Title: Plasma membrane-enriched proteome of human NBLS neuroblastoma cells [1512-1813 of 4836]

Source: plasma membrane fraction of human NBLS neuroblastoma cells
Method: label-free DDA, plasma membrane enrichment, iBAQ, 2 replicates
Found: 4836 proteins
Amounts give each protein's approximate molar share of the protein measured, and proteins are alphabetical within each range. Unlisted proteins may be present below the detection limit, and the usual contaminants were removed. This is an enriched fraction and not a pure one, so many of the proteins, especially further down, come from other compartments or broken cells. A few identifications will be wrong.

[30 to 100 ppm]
gene	usual_location
ABCD3	peroxisome
ABCF1	cytoplasm and nucleus
ACP1	cytoplasm
ACVRL1	cell membrane
ADCY3	cell membrane and cytoplasm
ADCY7	membrane
ADPGK	secreted
ADSS2	cytoplasm and mitochondrion
AGPAT4	endoplasmic reticulum
AIMP1	nucleus and cytoplasm
AIMP2	cytoplasm and cytosol
ALG1	endoplasmic reticulum
ALG2	endoplasmic reticulum
AP3D1	cytoplasm and Golgi
AP3S1	Golgi and cytoplasmic vesicle membrane
ARFRP1	Golgi
ARHGEF2	cytoplasm and cytoskeleton
ATP13A3	recycling endosome membrane and early endosome membrane
ATP5PD	mitochondrion
ATP6AP1	endoplasmic reticulum and cytoplasmic vesicle
ATP6V1G2	melanosome and cytoplasmic vesicle
BAG6	cytoplasm and cytosol
BCAM	cell membrane
BCAT1	cytoplasm
BCS1L	mitochondrion
BRK1	cytoplasm and cytoskeleton
C19orf25	
CAD	cytoplasm and nucleus
CAPN1	cytoplasm and cell membrane
CCAR2	nucleus and cytoplasm
CD320	cell membrane
CDH3	cell membrane
CDK1	nucleus and cytoplasm
CDK5RAP3	endoplasmic reticulum and cytoplasm
CDK6	cytoplasm and nucleus
CEND1	membrane
CHCHD6	mitochondrion
CHLSN	secreted
CKAP5	cytoplasm and cytoskeleton
CLASP1	cytoplasm and cytoskeleton
CLCC1	endoplasmic reticulum
CLDND1	cell junction and tight junction
CLN5	lysosome and membrane
CMC1	mitochondrion
CMPK1	nucleus and cytoplasm
CNTFR	cell membrane
COPA	cytoplasm and Golgi
COPS2	cytoplasm and nucleus
COPS3	cytoplasm and nucleus
COPS4	cytoplasm and nucleus
COX7C	mitochondrion
CRTAP	secreted and extracellular space
CUX1	Golgi
DCTN1	cytoplasm and cytoskeleton
DCTN4	cytoplasm and cytoskeleton
DCX	cytoplasm and cell projection
DDAH1	
DDB1	cytoplasm and nucleus
DDT/DDTL	cytoplasm
DDX1	nucleus and cytoplasm
DIPK2A	cytoplasmic vesicle and copi-coated vesicle
DISP2	membrane
DNAJB1	cytoplasm and nucleus
DNAJC10	endoplasmic reticulum
DNASE2	lysosome
DNM2	cytoplasm and cytoskeleton
DOCK10	nucleus and cytoplasm
DOCK7	cell projection and axon
DOLPP1	endoplasmic reticulum
DPP6	cell membrane
DR1	nucleus
DRG1	nucleus and cytoplasm
DYNC1LI1	cytoplasm and chromosome
DYNLT1	Golgi and cytoplasm
EDF1	cytoplasm and nucleus
EEF1E1	cytoplasm and cytosol
EHD1	recycling endosome membrane and early endosome membrane
EIF2S3/EIF2S3B	cytoplasm and cytosol
EIF3A	cytoplasm
EIF3D	cytoplasm
EIF3E	cytoplasm and nucleus
EIF3G	cytoplasm and nucleus
EIF3M	cytoplasm
EIF4A3	nucleus and cytoplasm
EIF4E	cytoplasm and p-body
EIF5B	cytoplasm
EMC4	endoplasmic reticulum
ENAH	cytoplasm and cytoskeleton
ERGIC2	endoplasmic reticulum and Golgi
ERLIN1	endoplasmic reticulum
ETF1	cytoplasm
FADS1	endoplasmic reticulum and mitochondrion
FAM162A	mitochondrion
FAM219A	
FARSB	cytoplasm
FBL	nucleus and nucleolus
FDPS	cytoplasm
FIBP	nucleus and endomembrane system
FKBP1A	cytoplasm and cytosol
FKBP9	endoplasmic reticulum
GCN1	cytoplasm
GLRX5	mitochondrion
GOLGA5	Golgi
GOLGA7B	cell membrane and Golgi
GOLT1B	Golgi
GORASP2	Golgi and endoplasmic reticulum
GPR107	cell membrane and Golgi
GPRIN3	
GPS1	cytoplasm and nucleus
GSTK1	peroxisome
GULP1	cytoplasm
H2AC18/H2AC20	nucleus and chromosome
HADHB	mitochondrion and endoplasmic reticulum
HDAC2	nucleus and cytoplasm
HDLBP	cytoplasm and nucleus
HK1	mitochondrion and cytoplasm
HLA-A	cell membrane and endoplasmic reticulum
HNRNPDL	nucleus and cytoplasm
HSPBP1	
HYAL2	cell membrane
HYPK	nucleus and cytoplasm
IDS	lysosome
IPO9	cytoplasm and nucleus
JAM2	cell membrane and cell junction
KCNK3	cell membrane
KIAA1549	membrane and cell projection
KIAA2013	membrane
KXD1	lysosome
LAMP2	lysosome and endosome membrane
LDLR	cell membrane and membrane
LMF2	endoplasmic reticulum
LNPEP	cell membrane and secreted
LONP1	mitochondrion
LPCAT2	endoplasmic reticulum and Golgi
LPCAT4	endoplasmic reticulum
LRP1	cell membrane and membrane
LRRC47	
LRRC8D	cell membrane and endoplasmic reticulum
LSM4	nucleus
MAGED1	cytoplasm and cell membrane
MAGT1	cell membrane and endoplasmic reticulum
MAN1B1	endoplasmic reticulum
MAP1S	nucleus and cytoplasm
MAP2	cytoplasm and cytoskeleton
MAP2K2	cytoplasm and membrane
MCM2	nucleus and chromosome
MCM4	nucleus and chromosome
MCM5	nucleus and chromosome
MEAK7	membrane and cytoplasm
MFF	mitochondrion and peroxisome
MFSD14A	membrane
MFSD5	cell membrane
MGAT1	Golgi and cytoplasm
MGRN1	early endosome and cytoplasm
MIA3	endoplasmic reticulum
MMP15	membrane
MMP2	secreted and extracellular space
MPST	cytoplasm and mitochondrion
MSMO1	endoplasmic reticulum
MSN	cell membrane and cytoplasm
MTAP	cytoplasm and nucleus
MTCL3	membrane
MYO6	Golgi and nucleus
NAP1L4	nucleus and cytoplasm
NAPG	membrane and Golgi
NASP	cytoplasm and nucleus
NCBP2	nucleus and cytoplasm
NCSTN	membrane and cytoplasmic vesicle membrane
NDUFA6	mitochondrion
NDUFB9	mitochondrion
NDUFC2/NDUFC2-KCTD14	mitochondrion
NHERF2	endomembrane system and nucleus
NOL3	nucleus and nucleolus
NOP58	nucleus and nucleolus
NPEPPS	cytoplasm and cytosol
NSG2	membrane and Golgi
NT5E	cell membrane
P3H3	endoplasmic reticulum
P4HA1	endoplasmic reticulum
PCDH1	cell junction and cell membrane
PCDH7	cell membrane
PCDHB8	cell membrane
PCYOX1L	secreted
PDCD10	cytoplasm and Golgi
PEX11B	peroxisome
PFAS	cytoplasm
PFN2	cytoplasm and cytoskeleton
PGM1	cytoplasm
PIGT	endoplasmic reticulum
PIK3IP1	cell membrane
PLAT	secreted and extracellular space
PLTP	secreted and nucleus
PNPLA6	endoplasmic reticulum
POFUT1	endoplasmic reticulum
POMK	endoplasmic reticulum
PPP1R16B	cell membrane and nucleus
PPP1R7	nucleus
PPP2R2A	
PRKAG1	
PRKAR2A	cytoplasm and cell membrane
PRPS1	
PRPSAP2	
PSEN2	endoplasmic reticulum and Golgi
PSMB7	cytoplasm and nucleus
PSMC4	cytoplasm and nucleus
PSMD13	
PSMD3	
PSMD4	
PSMD7	
PSPC1	nucleus and nucleolus
PTPA	cytoplasm and nucleus
PTPRA	cell membrane and cell junction
PTPRS	cell membrane and cell projection
PYGB	
RAB22A	endosome membrane and cell membrane
RAB4B	cell membrane and early endosome membrane
RAB9A	cell membrane and endoplasmic reticulum
RABAC1	cell membrane and cytoplasm
RABL3	
RANGAP1	cytoplasm and nucleus
RBBP7	nucleus
REEP4	endoplasmic reticulum
REEP6	endoplasmic reticulum and cytoplasmic vesicle
RHEB	endomembrane system and lysosome
RNF126	cytoplasm and nucleus
RPS26/RPS26P11	cytoplasm and cytosol
RSL1D1	nucleus and nucleolus
RSPRY1	secreted
RTL1	membrane
RTRAF	nucleus and cytoplasm
RUFY3	cytoplasm and endomembrane system
S100A6	nucleus and cytoplasm
SARM1	cytoplasm and cell projection
SCCPDH	
SCD	endoplasmic reticulum
SDF2L1	endoplasmic reticulum
SDHA	mitochondrion
SEC23A	cytoplasmic vesicle and copii-coated vesicle membrane
SELENOF	endoplasmic reticulum
SFT2D2	membrane
SLC15A4	lysosome and endosome membrane
SLC25A4	mitochondrion and membrane
SLC27A3	mitochondrion
SLC30A7	Golgi and cytoplasmic vesicle
SLC35G2	cell membrane and cytoplasmic vesicle
SLC38A7	lysosome and cell projection
SLC39A1	cell membrane and endoplasmic reticulum
SLC49A4	lysosome
SLC8A3	cell membrane and perikaryon
SLC9A1	cell membrane and basolateral cell membrane
SMPD3	Golgi and cell membrane
SNX1	endosome membrane and Golgi
SNX27	early endosome membrane and cytoplasm
SOAT1	endoplasmic reticulum
SPPL2B	cell membrane and Golgi
SPRY2	cytoplasm and cytoskeleton
SRM	
SRP19	cytoplasm and nucleus
ST8SIA3	Golgi
STK39	cytoplasm and nucleus
STX5	endoplasmic reticulum and Golgi
STX6	Golgi and recycling endosome membrane
STXBP5	cytoplasm and cell membrane
SUGT1	cytoplasm and nucleus
TARS1	cytoplasm
TENM3	cell membrane and cell projection
TGFBR1	cell membrane and cell junction
THEM6	secreted
TIMM13	mitochondrion
TIMM23/TIMM23B	mitochondrion
TIMM8A	mitochondrion
TM9SF1	lysosome and cytoplasmic vesicle
TMED3	endoplasmic reticulum and Golgi
TMEM104	membrane
TMEM108	membrane and postsynaptic density
TMEM115	Golgi
TMEM14C	mitochondrion
TMEM179B	membrane
TMEM230	membrane and Golgi
TMEM245	membrane
TMEM63B	cell membrane and endoplasmic reticulum
TMEM63C	endoplasmic reticulum and cell membrane
TMEM98	cell membrane and secreted
TMEM9B	lysosome and early endosome membrane
TMX4	nucleus and endoplasmic reticulum
TPP2	cytoplasm and nucleus
TRMT112	nucleus and nucleoplasm
TRPM4	cell membrane and endoplasmic reticulum
TTLL12	cytoplasm and midbody
TVP23B	membrane
TWF2	cytoplasm and cytoskeleton
TXNDC17	cytoplasm
TXNL1	cytoplasm and nucleus
U2AF1	nucleus
UQCRQ	mitochondrion
USP14	cytoplasm and cell membrane
VAMP4	Golgi
VASP	cytoplasm and cytoskeleton
VCL	cell membrane and cell junction
WFS1	endoplasmic reticulum and cytoplasmic vesicle
XPNPEP1	cytoplasm and cytosol
ZC3HAV1	cytoplasm and nucleus